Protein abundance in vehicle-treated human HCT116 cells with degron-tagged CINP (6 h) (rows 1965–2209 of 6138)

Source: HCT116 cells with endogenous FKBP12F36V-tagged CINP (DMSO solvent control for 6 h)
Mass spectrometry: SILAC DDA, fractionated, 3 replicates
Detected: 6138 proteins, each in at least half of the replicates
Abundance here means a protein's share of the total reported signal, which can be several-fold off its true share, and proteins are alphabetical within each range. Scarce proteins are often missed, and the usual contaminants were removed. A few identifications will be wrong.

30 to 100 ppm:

| gene | protein name |
| --- | --- |
| ACAA1 | 3-ketoacyl-CoA thiolase, peroxisomal |
| ACOX1 | Peroxisomal acyl-coenzyme A oxidase 1 |
| ACSL4 | Long-chain-fatty-acid--CoA ligase 4 |
| ADAM10 | Disintegrin and metalloproteinase domain-containing protein 10 |
| ADISSP | Adipose-secreted signaling protein |
| AGO2 | Protein argonaute-2 |
| AGPAT5 | 1-acyl-sn-glycerol-3-phosphate acyltransferase epsilon |
| AIP | AH receptor-interacting protein |
| ANP32E | Acidic leucine-rich nuclear phosphoprotein 32 family member E |
| AP1M2 | AP-1 complex subunit mu-2 |
| ARFIP2 | Arfaptin-2 |
| ARPP19 | cAMP-regulated phosphoprotein 19 |
| ATAD1 | Outer mitochondrial transmembrane helix translocase |
| ATL2 | Atlastin-2 |
| ATP6V1E1 | V-type proton ATPase subunit E 1 |
| ATP6V1G1 | V-type proton ATPase subunit G 1 |
| BAX | Apoptosis regulator BAX |
| BCAT2 | Branched-chain-amino-acid aminotransferase, mitochondrial |
| BIN1 | Myc box-dependent-interacting protein 1 |
| C11orf98 | Uncharacterized protein C11orf98 |
| CCDC59 | Thyroid transcription factor 1-associated protein 26 |
| CDK5RAP1 | Mitochondrial tRNA methylthiotransferase CDK5RAP1 |
| CDK5RAP3 | CDK5 regulatory subunit-associated protein 3 |
| CEP131 | Centrosomal protein of 131 kDa |
| CEP170 | Centrosomal protein of 170 kDa |
| CFAP298 | Cilia- and flagella-associated protein 298 |
| CHMP4B | Charged multivesicular body protein 4b |
| CHP1 | Calcineurin B homologous protein 1 |
| CLASP1 | CLIP-associating protein 1 |
| CLNS1A | Methylosome subunit pICln |
| COASY | Bifunctional coenzyme A synthase |
| COPS7A | COP9 signalosome complex subunit 7a |
| COPZ1 | Coatomer subunit zeta-1 |
| COQ5 | 2-methoxy-6-polyprenyl-1,4-benzoquinol methylase, mitochondrial |
| COX20 | Cytochrome c oxidase assembly protein COX20, mitochondrial |
| CPSF3 | Cleavage and polyadenylation specificity factor subunit 3 |
| CRACD | Capping protein-inhibiting regulator of actin dynamics |
| CREB1 | Cyclic AMP-responsive element-binding protein 1 |
| CRTAP | Cartilage-associated protein |
| CSNK1A1/CSNK1A1L | Casein kinase I isoform alpha |
| CTSZ | Cathepsin Z |
| CUL3 | Cullin-3 |
| CWF19L1 | CWF19-like protein 1 |
| CYB5A | Cytochrome b5 |
| DAZAP1 | DAZ-associated protein 1 |
| DCAF7 | DDB1- and CUL4-associated factor 7 |
| DCBLD2 | Discoidin, CUB and LCCL domain-containing protein 2 |
| DDAH2 | Putative hydrolase DDAH2 |
| DDI2 | Protein DDI1 homolog 2 |
| DDX31 | ATP-dependent DNA helicase DDX31 |
| DDX41 | Probable ATP-dependent RNA helicase DDX41 |
| DDX52 | Probable ATP-dependent RNA helicase DDX52 |
| DHCR24 | Delta(24)-sterol reductase |
| DIABLO | Diablo IAP-binding mitochondrial protein |
| DNAJC2 | DnaJ homolog subfamily C member 2 |
| DNAJC9 | DnaJ homolog subfamily C member 9 |
| DNMBP | Dynamin-binding protein |
| DPM1 | Dolichol-phosphate mannosyltransferase subunit 1 |
| DPP7 | Dipeptidyl peptidase 2 |
| DR1 | Protein Dr1 |
| DRAP1 | Dr1-associated corepressor |
| DYNC1I2 | Cytoplasmic dynein 1 intermediate chain 2 |
| DYNC1LI1 | Cytoplasmic dynein 1 light intermediate chain 1 |
| ECPAS | Proteasome adapter and scaffold protein ECM29 |
| EHBP1 | EH domain-binding protein 1 |
| EIF1 | Eukaryotic translation initiation factor 1 |
| EIF3J | Eukaryotic translation initiation factor 3 subunit J |
| EIF4E | Eukaryotic translation initiation factor 4E |
| EIF4G3 | Eukaryotic translation initiation factor 4 gamma 3 |
| ELP3 | Elongator complex protein 3 |
| EPB41L1 | Band 4.1-like protein 1 |
| ERAL1 | GTPase Era, mitochondrial |
| ERI1 | 3'-5' exoribonuclease 1 |
| EXOSC8 | Exosome complex component RRP43 |
| FAHD2A/FAHD2B | Oxaloacetate tautomerase FAHD2A, mitochondrial |
| FAM136A | Protein FAM136A |
| FRYL | Protein furry homolog-like |
| FSD1 | Fibronectin type III and SPRY domain-containing protein 1 |
| GBE1 | 1,4-alpha-glucan-branching enzyme |
| GIT1 | ARF GTPase-activating protein GIT1 |
| GMPPA | Mannose-1-phosphate guanylyltransferase regulatory subunit alpha |
| GNA13 | Guanine nucleotide-binding protein subunit alpha-13 |
| GNG12 | Guanine nucleotide-binding protein G(I)/G(S)/G(O) subunit gamma-12 |
| GNG5 | Guanine nucleotide-binding protein G(I)/G(S)/G(O) subunit gamma-5 |
| GOPC | Golgi-associated PDZ and coiled-coil motif-containing protein |
| GPKOW | G-patch domain and KOW motifs-containing protein |
| GPRC5A | Retinoic acid-induced protein 3 |
| GPT2 | Alanine aminotransferase 2 |
| GTF3C1 | General transcription factor 3C polypeptide 1 |
| HCCS | Holocytochrome c-type synthase |
| HDDC2 | 5'-deoxynucleotidase HDDC2 |
| HEBP1 | Heme-binding protein 1 |
| HEXIM1 | Protein HEXIM1 |
| HSPBP1 | Hsp70-binding protein 1 |
| ICAM1 | Intercellular adhesion molecule 1 |
| IGF2R | Cation-independent mannose-6-phosphate receptor |
| IKBIP | Inhibitor of nuclear factor kappa-B kinase-interacting protein |
| IRGQ | Immunity-related GTPase family Q protein |
| ITGA6 | Integrin alpha-6 |
| JMJD6 | Bifunctional arginine demethylase and lysyl-hydroxylase JMJD6 |
| KAZN | Kazrin |
| KDM1A | Lysine-specific histone demethylase 1A |
| KIFBP | KIF-binding protein |
| KPNA1 | Importin subunit alpha-5 |
| LARS2 | Leucine--tRNA ligase, mitochondrial |
| LAS1L | Ribosomal biogenesis protein LAS1L |
| LIG1 | DNA ligase 1 |
| LPCAT1 | Lysophosphatidylcholine acyltransferase 1 |
| LRRC1 | Leucine-rich repeat-containing protein 1 |
| LRWD1 | Leucine-rich repeat and WD repeat-containing protein 1 |
| LSM8 | U6 snRNA-associated Sm-like protein LSm8 |
| LYRM7 | Complex III assembly factor LYRM7 |
| LZTFL1 | Leucine zipper transcription factor-like protein 1 |
| M6PR | Cation-dependent mannose-6-phosphate receptor |
| MARCHF5 | E3 ubiquitin-protein ligase MARCHF5 |
| MARS2 | Methionine--tRNA ligase, mitochondrial |
| MAT2B | Methionine adenosyltransferase 2 subunit beta |
| METTL13 | eEF1A lysine and N-terminal methyltransferase |
| MMTAG2 | Multiple myeloma tumor-associated protein 2 |
| MRPL24 | Large ribosomal subunit protein uL24m |
| MRPL3 | Large ribosomal subunit protein uL3m |
| MRPL47 | Large ribosomal subunit protein uL29m |
| MRPS16 | Small ribosomal subunit protein bS16m |
| MRPS18A | Large ribosomal subunit protein mL66 |
| MSI2 | RNA-binding protein Musashi homolog 2 |
| MTERF3 | Transcription termination factor 3, mitochondrial |
| MYCBP2 | E3 ubiquitin-protein ligase MYCBP2 |
| NAPG | Gamma-soluble NSF attachment protein |
| NDUFS4 | NADH dehydrogenase [ubiquinone] iron-sulfur protein 4, mitochondrial |
| NDUFS5 | NADH dehydrogenase [ubiquinone] iron-sulfur protein 5 |
| NDUFS6 | NADH dehydrogenase [ubiquinone] iron-sulfur protein 6, mitochondrial |
| NEK9 | Serine/threonine-protein kinase Nek9 |
| NHERF2 | Na(+)/H(+) exchange regulatory cofactor NHE-RF2 |
| NIP7 | 60S ribosome subunit biogenesis protein NIP7 homolog |
| NMD3 | 60S ribosomal export protein NMD3 |
| NOP53 | Ribosome biogenesis protein NOP53 |
| NSDHL | Sterol-4-alpha-carboxylate 3-dehydrogenase, decarboxylating |
| NT5DC1 | 5'-nucleotidase domain-containing protein 1 |
| NTMT1 | N-terminal Xaa-Pro-Lys N-methyltransferase 1 |
| NUP35 | Nucleoporin NUP35 |
| NUP85 | Nuclear pore complex protein Nup85 |
| NXF1 | Nuclear RNA export factor 1 |
| OCIAD2 | OCIA domain-containing protein 2 |
| ORC4 | Origin recognition complex subunit 4 |
| OTUD6B | Deubiquitinase OTUD6B |
| PAPOLA | Poly(A) polymerase alpha |
| PDCD4 | Programmed cell death protein 4 |
| PDIA5 | Protein disulfide-isomerase A5 |
| PDLIM5 | PDZ and LIM domain protein 5 |
| PHPT1 | 14 kDa phosphohistidine phosphatase |
| PICALM | Phosphatidylinositol-binding clathrin assembly protein |
| PIN1 | Peptidyl-prolyl cis-trans isomerase NIMA-interacting 1 |
| PINX1 | PIN2/TERF1-interacting telomerase inhibitor 1 |
| PIP4K2A | Phosphatidylinositol 5-phosphate 4-kinase type-2 alpha |
| PIP4K2C | Phosphatidylinositol 5-phosphate 4-kinase type-2 gamma |
| PIR | Pirin |
| PLAA | Phospholipase A-2-activating protein |
| PLOD1 | Procollagen-lysine,2-oxoglutarate 5-dioxygenase 1 |
| PNO1 | RNA-binding protein PNO1 |
| PNPO | Pyridoxine-5'-phosphate oxidase |
| PODXL | Podocalyxin |
| POGZ | Pogo transposable element with ZNF domain |
| POLA1 | DNA polymerase alpha catalytic subunit |
| POLR1A | DNA-directed RNA polymerase I subunit RPA1 |
| PPIE | Peptidyl-prolyl cis-trans isomerase E |
| PPIG | Peptidyl-prolyl cis-trans isomerase G |
| PPP1R2/PPP1R2B | Protein phosphatase inhibitor 2 |
| PPP3CA | Protein phosphatase 3 catalytic subunit alpha |
| PPP4R2 | Serine/threonine-protein phosphatase 4 regulatory subunit 2 |
| PRORP | Mitochondrial ribonuclease P catalytic subunit |
| PXN | Paxillin |
| PYCR3 | Pyrroline-5-carboxylate reductase 3 |
| QDPR | Dihydropteridine reductase |
| RAB35 | Ras-related protein Rab-35 |
| RAD50 | DNA repair protein RAD50 |
| RAI14 | Ankycorbin |
| RBM34 | RNA-binding protein 34 |
| RBM6 | RNA-binding protein 6 |
| REXO4 | RNA exonuclease 4 |
| RHOG | Rho-related GTP-binding protein RhoG |
| RILPL1 | RILP-like protein 1 |
| RLIG1 | RNA ligase 1 |
| RNF2 | E3 ubiquitin-protein ligase RING2 |
| RPAP3 | RNA polymerase II-associated protein 3 |
| RPP30 | Ribonuclease P protein subunit p30 |
| RPRD1B | Regulation of nuclear pre-mRNA domain-containing protein 1B |
| RPS29 | Small ribosomal subunit protein uS14 |
| RSU1 | Ras suppressor protein 1 |
| SAAL1 | Protein SAAL1 |
| SCAF4 | SR-related and CTD-associated factor 4 |
| SCAF8 | SR-related and CTD-associated factor 8 |
| SCAMP1 | Secretory carrier-associated membrane protein 1 |
| SDF4 | 45 kDa calcium-binding protein |
| SEC11A | Signal peptidase complex catalytic subunit SEC11A |
| SGPL1 | Sphingosine-1-phosphate lyase 1 |
| SH3GLB2 | Endophilin-B2 |
| SHOC2 | Leucine-rich repeat protein SHOC-2 |
| SMARCE1 | SWI/SNF-related matrix-associated actin-dependent regulator of chromatin subfamily E member 1 |
| SNX9 | Sorting nexin-9 |
| SOD1 | Superoxide dismutase [Cu-Zn] |
| SPECC1L | Cytospin-A |
| SPEN | Msx2-interacting protein |
| SPR | Sepiapterin reductase |
| SQSTM1 | Sequestosome-1 |
| SRP72 | Signal recognition particle subunit SRP72 |
| SSU72 | RNA polymerase II subunit A C-terminal domain phosphatase SSU72 |
| ST14 | Suppressor of tumorigenicity 14 protein |
| STK24 | Serine/threonine-protein kinase 24 |
| STK39 | STE20/SPS1-related proline-alanine-rich protein kinase |
| STUB1 | E3 ubiquitin-protein ligase CHIP |
| SUB1 | Activated RNA polymerase II transcriptional coactivator p15 |
| SUZ12 | Polycomb protein SUZ12 |
| SWAP70 | Switch-associated protein 70 |
| TENT4B | Terminal nucleotidyltransferase 4B |
| THOC3 | THO complex subunit 3 |
| TIMM13 | Mitochondrial import inner membrane translocase subunit Tim13 |
| TK1 | Thymidine kinase, cytosolic |
| TM9SF4 | Transmembrane 9 superfamily member 4 |
| TMED2 | Transmembrane emp24 domain-containing protein 2 |
| TMEM11 | Transmembrane protein 11, mitochondrial |
| TMEM214 | Transmembrane protein 214 |
| TRIOBP | TRIO and F-actin-binding protein |
| TRMT5 | tRNA (guanine(37)-N(1))-methyltransferase |
| TRNT1 | CCA tRNA nucleotidyltransferase 1, mitochondrial |
| TTC4 | Tetratricopeptide repeat protein 4 |
| TTN | Titin |
| TUBG1/TUBG2 | Tubulin gamma-1 chain |
| TWF1 | Twinfilin-1 |
| TXLNA | Alpha-taxilin |
| TXLNG | Gamma-taxilin |
| UBE2T | Ubiquitin-conjugating enzyme E2 T |
| UBE2V2 | Ubiquitin-conjugating enzyme E2 variant 2 |
| UBXN7 | UBX domain-containing protein 7 |
| UFL1 | E3 UFM1-protein ligase 1 |
| UPF2 | Regulator of nonsense transcripts 2 |
| URB2 | Unhealthy ribosome biogenesis protein 2 homolog |
| UROD | Uroporphyrinogen decarboxylase |
| UTP23 | rRNA-processing protein UTP23 homolog |
| UTRN | Utrophin |
| VDAC3 | Non-selective voltage-gated ion channel VDAC3 |
| WDR44 | WD repeat-containing protein 44 |
| XAB2 | Pre-mRNA-splicing factor SYF1 |
| XPO7 | Exportin-7 |
| ZNF622 | Cytoplasmic 60S subunit biogenesis factor ZNF622 |
| ZNRD2 | Protein ZNRD2 |